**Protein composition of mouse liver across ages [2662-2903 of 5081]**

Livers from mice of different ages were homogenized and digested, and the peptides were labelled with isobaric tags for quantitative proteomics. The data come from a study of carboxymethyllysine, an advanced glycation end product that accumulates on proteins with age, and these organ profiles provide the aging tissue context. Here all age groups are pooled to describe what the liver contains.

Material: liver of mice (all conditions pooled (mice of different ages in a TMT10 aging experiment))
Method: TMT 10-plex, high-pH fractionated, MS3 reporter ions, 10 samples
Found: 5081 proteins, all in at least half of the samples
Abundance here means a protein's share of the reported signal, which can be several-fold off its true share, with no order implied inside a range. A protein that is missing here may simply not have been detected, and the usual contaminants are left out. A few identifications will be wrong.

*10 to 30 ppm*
symbol	accession	protein name
Abcb8	Q9CXJ4	Mitochondrial potassium channel ATP-binding subunit
Abi1	Q8CBW3	Abl interactor 1
Actr1b	Q8R5C5	Beta-centractin
Ada	P03958	Adenosine deaminase
Adck5	Q80V03	Uncharacterized aarF domain-containing protein kinase 5
Add3	Q9QYB5	Gamma-adducin
Akap8	Q9DBR0	A-kinase anchor protein 8
Alas1	Q8VC19	5-aminolevulinate synthase, non-specific, mitochondrial
Alg2	Q9DBE8	Alpha-1,3/1,6-mannosyltransferase ALG2
Amfr	Q9R049	E3 ubiquitin-protein ligase AMFR
Ap1s1	P61967	AP-1 complex subunit sigma-1A
Arfgef1	G3X9K3	Brefeldin A-inhibited guanine nucleotide-exchange protein 1
Arih1	Q9Z1K5	E3 ubiquitin-protein ligase ARIH1
Arsa	P50428	Arylsulfatase A
Atp5if1	O35143	ATPase inhibitor, mitochondrial
Bnip1	Q6QD59	Vesicle transport protein SEC20
Brcc3	P46737	Lys-63-specific deubiquitinase BRCC36
Brk1	Q91VR8	Protein BRICK1
Capg	P24452	Macrophage-capping protein
Carhsp1	Q9CR86	Calcium-regulated heat stable protein 1
Cars2	Q8BYM8	Probable cysteine--tRNA ligase, mitochondrial
Cd38	P56528	ADP-ribosyl cyclase/cyclic ADP-ribose hydrolase 1
Cdh1	P09803	Cadherin-1
Celf1	P28659	CUGBP Elav-like family member 1
Chkb	O55229	Choline/ethanolamine kinase
Ciapin1	Q8WTY4	Anamorsin
Cldn3	Q9Z0G9	Claudin-3
Cmtr1	Q9DBC3	Cap-specific mRNA (nucleoside-2'-O-)-methyltransferase 1
Cnbp	P53996	CCHC-type zinc finger nucleic acid binding protein
Coa3	Q9D2R6	Cytochrome c oxidase assembly factor 3 homolog, mitochondrial
Commd10	Q8JZY2	COMM domain-containing protein 10
Coq5	Q9CXI0	2-methoxy-6-polyprenyl-1,4-benzoquinol methylase, mitochondrial
Cpn2	Q9DBB9	Carboxypeptidase N subunit 2
Cpsf6	Q6NVF9	Cleavage and polyadenylation specificity factor subunit 6
Creld1	Q91XD7	Protein disulfide isomerase Creld1
Csnk1d	Q9DC28	Casein kinase I isoform delta
Ctsl	P06797	Procathepsin L
Cwf19l1	Q8CI33	CWF19-like protein 1
Cybb	Q61093	NADPH oxidase 2
Cyp17a1	P27786	Steroid 17-alpha-hydroxylase/17,20 lyase
Cyp39a1	Q9JKJ9	24-hydroxycholesterol 7-alpha-hydroxylase
Cyp4a10	O88833	Cytochrome P450 4A10
Cyp4b1	Q64462	Cytochrome P450 4B1
Daam1	Q8BPM0	Disheveled-associated activator of morphogenesis 1
Ddx42	Q810A7	ATP-dependent RNA helicase DDX42
Ddx47	Q9CWX9	Probable ATP-dependent RNA helicase DDX47
Dhx36	Q8VHK9	ATP-dependent DNA/RNA helicase DHX36
Dlgap4	B1AZP2	Disks large-associated protein 4
Dnajc19	Q9CQV7	Mitochondrial import inner membrane translocase subunit TIM14
Dpm1	O70152	Dolichol-phosphate mannosyltransferase subunit 1
Dpy19l1	A6X919	Protein C-mannosyl-transferase DPY19L1
Dync1li2	Q6PDL0	Cytoplasmic dynein 1 light intermediate chain 2
Efl1	Q8C0D5	Elongation factor-like GTPase 1
Elac2	Q80Y81	Zinc phosphodiesterase ELAC protein 2
Eloa	Q8CB77	Elongin-A
Emc10	Q3TAS6	ER membrane protein complex subunit 10
Emc8	O70378	ER membrane protein complex subunit 8
Engase	Q8BX80	Cytosolic endo-beta-N-acetylglucosaminidase
Epm2aip1	Q8VEH5	EPM2A-interacting protein 1
Exoc1	Q8R3S6	Exocyst complex component 1
Exoc4	O35382	Exocyst complex component 4
Exoc7	O35250	Exocyst complex component 7
Exosc9	Q9JHI7	Exosome complex component RRP45
F11r	O88792	Junctional adhesion molecule A
Fam114a2	Q8VE88	Protein FAM114A2
Fam98a	Q3TJZ6	Protein FAM98A
Fbxo3	Q9DC63	F-box only protein 3
Fcgrt	Q61559	IgG receptor FcRn large subunit p51
Fcsk	Q7TMC8	L-fucose kinase
Fhl1	P97447	Four and a half LIM domains protein 1
Fundc2	Q9D6K8	FUN14 domain-containing protein 2
Gadd45gip1	Q9CR59	Large ribosomal subunit protein mL64
Gga1	Q8R0H9	ADP-ribosylation factor-binding protein GGA1
Ggt5	Q9Z2A9	Glutathione hydrolase 5 proenzyme
Gnb4/Gnb1/Gnb2	P29387	Guanine nucleotide-binding protein subunit beta-4
Gosr1	O88630	Golgi SNAP receptor complex member 1
Grb14	Q9JLM9	Growth factor receptor-bound protein 14
Gusb	P12265	Beta-glucuronidase
Gyg1	Q9R062	Glycogenin-1
Gys1/Gys2	Q9Z1E4	Glycogen [starch] synthase, muscle
Hacd2	Q9D3B1	Very-long-chain (3R)-3-hydroxyacyl-CoA dehydratase 2
Hectd3	Q3U487	E3 ubiquitin-protein ligase HECTD3
Hint3	Q9CPS6	Adenosine 5'-monophosphoramidase HINT3
Hook1	Q8BIL5	Protein Hook homolog 1
Hspa13	Q8BM72	Heat shock 70 kDa protein 13
Hspa2	P17156	Heat shock-related 70 kDa protein 2
Igbp1	Q61249	Immunoglobulin-binding protein 1
Ilvbl	Q8BU33	2-hydroxyacyl-CoA lyase 2
Inf2	Q0GNC1	Inverted formin-2
Jak1	P52332	Tyrosine-protein kinase JAK1
Jpt2	Q6PGH2	Jupiter microtubule associated homolog 2
Kank2	Q8BX02	KN motif and ankyrin repeat domain-containing protein 2
Kif13a	Q9EQW7	Kinesin-like protein KIF13A
Kpna1/Kpna6	Q60960	Importin subunit alpha-5
Krtcap2	Q5RL79	Dolichyl-diphosphooligosaccharide--protein glycosyltransferase subunit KCP2
Lars2	Q8VDC0	Probable leucine--tRNA ligase, mitochondrial
Lclat1	Q3UN02	Lysocardiolipin acyltransferase 1
Lims1	Q99JW4	LIM and senescent cell antigen-like-containing domain protein 1
Lin7a	Q8JZS0	Protein lin-7 homolog A
Lnpk	Q7TQ95	Endoplasmic reticulum junction formation protein lunapark
Lsm12	Q9D0R8	Protein LSM12
Lsm6	P62313	U6 snRNA-associated Sm-like protein LSm6
Lsr	Q99KG5	Lipolysis-stimulated lipoprotein receptor
Mapk9	Q9WTU6	Mitogen-activated protein kinase 9
Mapkapk2	P49138	MAP kinase-activated protein kinase 2
Mbl1	P39039	Mannose-binding protein A
Mcat	Q8R3F5	Malonyl-CoA-acyl carrier protein transacylase, mitochondrial
Mcts1	Q9DB27	Malignant T-cell-amplified sequence 1
Mdp1	Q9D967	Magnesium-dependent phosphatase 1
Mien1	Q9CQ86	Migration and invasion enhancer 1
Mndal/Ifi211	D0QMC3	Myeloid cell nuclear differentiation antigen-like protein
Mob4	Q6PEB6	MOB-like protein phocein
Mocos	Q14CH1	Molybdenum cofactor sulfurase
Mrpl18	Q9CQL5	Large ribosomal subunit protein uL18m
Mrpl22	Q8BU88	Large ribosomal subunit protein uL22m
Mrpl27	Q99N92	Large ribosomal subunit protein bL27m
Mrpl45	Q9D0Q7	Large ribosomal subunit protein mL45
Mrpl9	Q99N94	Large ribosomal subunit protein bL9m
Mrps35	Q8BJZ4	Small ribosomal subunit protein mS35
Nagk	Q9QZ08	N-acetyl-D-glucosamine kinase
Ndufaf1	Q9CWX2	Complex I intermediate-associated protein 30, mitochondrial
Nop16	Q9CPT5	Nucleolar protein 16
Nr3c1	P06537	Glucocorticoid receptor
Nr5a2	P45448	Nuclear receptor subfamily 5 group A member 2
Nubpl	Q9CWD8	Iron-sulfur cluster transfer protein NUBPL
Nudt4	Q8R2U6	Diphosphoinositol polyphosphate phosphohydrolase 2
Numb	Q9QZS3	Protein numb homolog
Nup54	Q8BTS4	Nuclear pore complex protein Nup54
Oard1	Q8R5F3	ADP-ribose glycohydrolase OARD1
Otulin	Q3UCV8	Ubiquitin thioesterase otulin
Papss1/Papss2	Q60967	Bifunctional 3'-phosphoadenosine 5'-phosphosulfate synthase 1
Pard3	Q99NH2	Partitioning defective 3 homolog
Pea15	Q62048	Astrocytic phosphoprotein PEA-15
Pef1	Q8BFY6	Peflin
Pex6	Q99LC9	Peroxisomal ATPase PEX6
Pgam5	Q8BX10	Serine/threonine-protein phosphatase PGAM5, mitochondrial
Pigt	Q8BXQ2	GPI-anchor transamidase component PIGT
Pik3c2a	Q61194	Phosphatidylinositol 4-phosphate 3-kinase C2 domain-containing subunit alpha
Pip4k2a/Pip4k2b	O70172	Phosphatidylinositol 5-phosphate 4-kinase type-2 alpha
Pla2g12b	Q99P27	Group XIIB secretory phospholipase A2-like protein
Plcg1	Q62077	1-phosphatidylinositol 4,5-bisphosphate phosphodiesterase gamma-1
Pld3	O35405	5'-3' exonuclease PLD3
Pld4	Q8BG07	5'-3' exonuclease PLD4
Pnkp	Q9JLV6	Bifunctional polynucleotide phosphatase/kinase
Ppie	Q9QZH3	Peptidyl-prolyl cis-trans isomerase E
Ppip5k2	Q6ZQB6	Inositol hexakisphosphate and diphosphoinositol-pentakisphosphate kinase 2
Ppm1f	Q8CGA0	Protein phosphatase 1F
Ppox	P51175	Protoporphyrinogen oxidase
Ppp2ca	P63330	Serine/threonine-protein phosphatase 2A catalytic subunit alpha isoform
Ppp2cb/Ppp2ca	P62715	Serine/threonine-protein phosphatase 2A catalytic subunit beta isoform
Ppp2r1b	Q7TNP2	Serine/threonine-protein phosphatase 2A 65 kDa regulatory subunit A beta isoform
Ppp4r3a	Q6P2K6	Serine/threonine-protein phosphatase 4 regulatory subunit 3A
Ppp6r1	Q7TSI3	Serine/threonine-protein phosphatase 6 regulatory subunit 1
Prcp	Q7TMR0	Lysosomal Pro-X carboxypeptidase
Prrc2c	Q3TLH4	Protein PRRC2C
Puf60	Q3UEB3	Poly(U)-binding-splicing factor PUF60
Pycard	Q9EPB4	Apoptosis-associated speck-like protein containing a CARD
Q9CYI0	Q9CYI0	Protein Njmu-R1
Rab17	P35292	Ras-related protein Rab-17
Rab4a	P56371	Ras-related protein Rab-4A
Rab8b	P61028	Ras-related protein Rab-8B
Rae1	Q8C570	mRNA export factor
Rars2	Q3U186	Probable arginine--tRNA ligase, mitochondrial
Rbbp4	Q60972	Histone-binding protein RBBP4
Rbpms	Q9WVB0	RNA-binding protein with multiple splicing
Rcc2	Q8BK67	Protein RCC2
Rcn1	Q05186	Reticulocalbin-1
Rdh13	Q8CEE7	Retinol dehydrogenase 13
Rdh14	Q9ERI6	Retinol dehydrogenase 14
Rhot1/Rhot2	Q8BG51	Mitochondrial Rho GTPase 1
Rnmt	Q9D0L8	mRNA cap guanine-N(7) methyltransferase
Rock2	P70336	Rho-associated protein kinase 2
Rps27a	P62983	Ubiquitin-ribosomal protein eS31 fusion protein
Rps6ka1	P18653	Ribosomal protein S6 kinase alpha-1
Rxra	P28700	Retinoic acid receptor RXR-alpha
S100a11	P50543	Protein S100-A11
Sbf1	Q6ZPE2	Myotubularin-related protein 5
Scfd2	Q8BTY8	Sec1 family domain-containing protein 2
Sdc1	P18828	Syndecan-1
Septin8	Q8CHH9	Septin-8
Serpind1	P49182	Heparin cofactor 2
Sh3gl1	Q62419	Endophilin-A2
Slc27a4	Q91VE0	Long-chain fatty acid transport protein 4
Slc29a1	Q9JIM1	Equilibrative nucleoside transporter 1
Smarca5	Q91ZW3	SWI/SNF-related matrix-associated actin-dependent regulator of chromatin subfamily A member 5
Smarce1/Nsf	O54941	SWI/SNF-related matrix-associated actin-dependent regulator of chromatin subfamily E member 1
Smpd2	O70572	Sphingomyelin phosphodiesterase 2
Smyd5	Q3TYX3	Protein-lysine N-trimethyltransferase SMYD5
Snrnp40	Q6PE01	U5 small nuclear ribonucleoprotein 40 kDa protein
Sntb2/Sntb1	Q61235	Beta-2-syntrophin
Spart	Q8R1X6	Spartin
Spryd7	Q3TFQ1	SPRY domain-containing protein 7
Sqle	P52019	Squalene monooxygenase
Srp19	Q9D7A6	Signal recognition particle 19 kDa protein
Srrm1	Q52KI8	Serine/arginine repetitive matrix protein 1
Srsf6	Q3TWW8	Serine/arginine-rich splicing factor 6
Ssbp1	Q9CYR0	Single-stranded DNA-binding protein, mitochondrial
Stab2	Q8R4U0	Stabilin-2
Steap3	Q8CI59	Metalloreductase STEAP3
Supv3l1	Q80YD1	ATP-dependent RNA helicase SUPV3L1, mitochondrial
Susd2	Q9DBX3	Sushi domain-containing protein 2
Sympk	Q80X82	Symplekin
Taok1/Taok3	Q5F2E8	Serine/threonine-protein kinase TAO1
Tax1bp1	Q3UKC1	Tax1-binding protein 1 homolog
Tbc1d17	Q8BYH7	TBC1 domain family member 17
Tbc1d8b	A3KGB4	TBC1 domain family member 8B
Tbc1d9b	Q5SVR0	TBC1 domain family member 9B
Tcea3	P23881	Transcription elongation factor A protein 3
Tep1	P97499	Telomerase protein component 1
Tex2	Q6ZPJ0	Testis-expressed protein 2
Tgoln1	Q62313	Trans-Golgi network integral membrane protein 1
Thoc2	B1AZI6	THO complex subunit 2
Timm23	Q9WTQ8	Mitochondrial import inner membrane translocase subunit Tim23
Tmem38b	Q9DAV9	Trimeric intracellular cation channel type B
Tmlhe	Q91ZE0	Trimethyllysine dioxygenase, mitochondrial
Tmsb10	Q6ZWY8	Thymosin beta-10
Tnpo3	Q6P2B1	Transportin-3
Tom1	O88746	Target of Myb1 membrane trafficking protein
Trabd	Q99JY4	TraB domain-containing protein
Trappc5	Q9CQA1	Trafficking protein particle complex subunit 5
Trim14	Q8BVW3	Tripartite motif-containing protein 14
Tubb6	Q922F4	Tubulin beta-6 chain
Tubg1	P83887	Tubulin gamma-1 chain
Ube2h	P62257	Ubiquitin-conjugating enzyme E2 H
Vasp	P70460	Vasodilator-stimulated phosphoprotein
Vav2	Q60992	Guanine nucleotide exchange factor VAV2
Vbp1	P61759	Prefoldin subunit 3
Vcpip1	Q8CDG3	Deubiquitinating protein VCPIP1
Vps28	Q9D1C8	Vacuolar protein sorting-associated protein 28 homolog
Wapl	Q65Z40	Wings apart-like protein homolog
Wasf2	Q8BH43	Actin-binding protein WASF2
Washc1	Q8VDD8	WASH complex subunit 1
Washc5	Q8C2E7	WASH complex subunit 5
Wasl	Q91YD9	Actin nucleation-promoting factor WASL
Wdr11	Q8K1X1	WD repeat-containing protein 11
Ythdf3	Q8BYK6	YTH domain-containing family protein 3
Zc3h11a	Q6NZF1	Zinc finger CCCH domain-containing protein 11A
Zc3h18	Q0P678	Zinc finger CCCH domain-containing protein 18
Zfr	O88532	Zinc finger RNA-binding protein
Zpr1	Q62384	Zinc finger protein ZPR1
Zyx	Q62523	Zyxin
Zzef1	Q5SSH7	Zinc finger ZZ-type and EF-hand domain-containing protein 1